Glycine max NADH dehydrogenase [ubiquinone] 1 alpha subcomplex subunit 13 (LOC100789133)

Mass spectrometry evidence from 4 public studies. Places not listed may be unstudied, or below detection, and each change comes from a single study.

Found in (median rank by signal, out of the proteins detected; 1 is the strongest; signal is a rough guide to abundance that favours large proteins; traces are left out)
- alternative protein food	no. 1000 of 4300 (1 study)
- radicle	no. 1100 of 3100 (1 study)
- root	no. 1600 of 5500 (1 study)
- leaf	no. 3300 of 7200 (1 study)